## Usp4 Ubiquitin carboxyl-terminal hydrolase 4 in Rattus norvegicus

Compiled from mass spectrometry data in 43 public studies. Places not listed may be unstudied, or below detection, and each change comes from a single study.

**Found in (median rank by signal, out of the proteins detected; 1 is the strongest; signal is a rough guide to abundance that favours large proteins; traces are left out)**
* INS-1E cells	no. 1900 of 10000 (1 study)
* NR8383 cells	no. 1200 of 3700 (2 studies, 900 to 1600)
* thymus	no. 1500 of 3800 (1 study)
* heart primordium	no. 2000 of 7200 (1 study)
* primitive heart tube	no. 2100 of 7100 (1 study)
* PC12 cells	no. 1400 of 2900 (2 studies, 950 to 1800)
* cardiomyocytes	no. 1800 of 4200 (2 studies, 1700 to 2000)
* neurointermediate lobe of pituitary	no. 2600 of 7400 (2 studies, 2500 to 2700)
* prostate	no. 1900 of 3900 (1 study)
* left ventricle	no. 2300 of 5400 (1 study)
* right ventricle	no. 2300 of 5300 (1 study)
* heart	no. 2100 of 4400 (6 studies, 790 to 3900)
* cardiac fibroblasts	no. 1700 of 2800 (1 study)
* left atrium	no. 2500 of 5600 (1 study)
* cortical neurons	no. 2300 of 4700 (1 study)
* spinal cord	no. 2700 of 6200 (3 studies, 2400 to 2900)
* right atrium	no. 2600 of 5700 (1 study)
* INS-1 832/13 cells	no. 2000 of 3200 (1 study)
* lateral septum	no. 2200 of 3800 (1 study)
* spermatids	no. 2400 of 4200 (1 study)
* cultured neuronal cells	no. 2900 of 6300 (1 study)
* spermatocytes	no. 2500 of 4300 (1 study)
* heart left ventricle	no. 2400 of 3600 (2 studies, 2300 to 2400)
* brain	no. 3000 of 5700 (2 studies, 2100 to 3900)
* frontal cortex	no. 3100 of 5800 (2 studies, 2800 to 3400)
* medial prefrontal cortex	no. 2700 of 4500 (1 study)
* trigeminal ganglion	no. 2800 of 4800 (1 study)
* nucleus accumbens	no. 3300 of 5900 (2 studies, 3100 to 3400)
* hippocampus	no. 3800 of 8000 (3 studies, 2300 to 4100)
* Sertoli cells	no. 2900 of 4400 (1 study)
* liver	no. 3700 of 5900 (2 studies, 3000 to 4400)
* kidney	no. 4300 of 7600 (2 studies, 4100 to 4500)
* testis	no. 3700 of 5600 (1 study)
* bone marrow mesenchymal stromal cells	no. 4300 of 7300 (1 study)

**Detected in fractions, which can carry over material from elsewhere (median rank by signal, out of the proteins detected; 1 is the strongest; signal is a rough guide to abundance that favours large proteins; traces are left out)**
* INS-1E cells, cytoplasm	no. 1000 of 6800 (1 study)

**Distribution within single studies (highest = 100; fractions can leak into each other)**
* fractions of INS-1E cells: cytoplasm 100, whole 37, nucleus 6, membranes 4

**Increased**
* membrane-enriched fraction of rat L6 myoblast cell line differentiated into myotubes; 3 days of differentiation vs undifferentiated myoblasts: 1.3× (n=3)
* membrane-enriched fraction of rat L6 myoblast cell line differentiated into myotubes; 7-day myotubes vs undifferentiated myoblasts: 1.4× (n=3)

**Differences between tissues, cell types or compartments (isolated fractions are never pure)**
* Rattus norvegicus INS-1E cells; cytoplasm vs total lysate: 2× higher (n=3)
* Rattus norvegicus INS-1E cells; membrane fraction vs total lysate: 12× lower (n=3)
* Rattus norvegicus INS-1E cells; nucleus vs total lysate: 6.9× lower (n=3)